**Aminopeptidase (ERAP1) in Sus scrofa [K7GLU6]**

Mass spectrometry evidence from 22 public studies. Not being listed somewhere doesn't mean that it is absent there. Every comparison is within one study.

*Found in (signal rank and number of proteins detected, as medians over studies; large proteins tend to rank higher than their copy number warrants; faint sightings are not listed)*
* anterior pituitary cells: rank 360 of 6400 (1 study)
* jejunum: rank 290 of 3500 (1 study)
* jejunum: rank 230 of 1300 (1 study)
* stomach fundus: rank 320 of 2400 (1 study)
* ileum: rank 380 of 3300 (1 study)
* stomach pylorus: rank 480 of 3000 (1 study)
* jejunum (Sus scrofa domesticus with Porcine epidemic diarrhea virus): rank 320 of 1300 (1 study)
* blood plasma: rank 300 of 1000 (1 study)
* duodenum: rank 600 of 3500 (1 study)
* distal colon: rank 580 of 3200 (1 study)
* pancreatic ductal organoids: rank 1200 of 8300 (1 study)
* proximal colon: rank 840 of 3500 (1 study)
* endometrium: rank 1100 of 5100 (1 study)
* lung: rank 1200 of 6100 (1 study)
* cecum: rank 910 of 3500 (1 study)
* pancreas: rank 1500 of 6500 (2 studies, 1400 to 1700)
* breast: rank 1100 of 2200 (1 study)
* lung lower lobe: rank 1400 of 3200 (1 study)
* lung upper lobe: rank 1300 of 2900 (1 study)
* IPEC-J2 cells (Sus scrofa with Salmonella enterica): rank 1200 of 2100 (1 study)
* IPEC-J2 cells: rank 1200 of 2000 (1 study)
* kidney: rank 1500 of 3300 (1 study)
* liver: rank 1600 of 3700 (2 studies, 1200 to 2000)
* lung: rank 1400 of 2800 (2 studies, 620 to 2200)
* left atrium: rank 2200 of 5200 (1 study)
* right atrium: rank 2300 of 5200 (1 study)
* skeletal muscle: rank 1800 of 3000 (1 study)
* right ventricle: rank 2300 of 5000 (1 study)
* left ventricle: rank 2300 of 5000 (1 study)
* heart left ventricle: rank 2000 of 3500 (1 study)
* longissimus dorsi muscle: rank 2900 of 5100 (1 study)

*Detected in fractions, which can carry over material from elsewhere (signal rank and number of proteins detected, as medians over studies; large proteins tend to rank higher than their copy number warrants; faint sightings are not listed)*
* blood plasma, depleted of abundant proteins: rank 240 of 1100 (1 study)

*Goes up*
* longissimus dorsi muscle of large-body Lijiang pigs; 6 months vs 0 months old, large-body Lijiang pigs: 2.4x (n=3)
* longissimus dorsi muscle of small-body Lijiang pigs; 6 months vs 0 months old, small-body Lijiang pigs: 1.9x (n=3)

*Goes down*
* jejunum of 7-day-old piglets; PEDV infection vs uninfected control: 1.7x (n=7)

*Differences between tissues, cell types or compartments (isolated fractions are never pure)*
* gastrointestinal mucus of adult pig; jejunum vs proximal colon: 1.4x higher (n=3)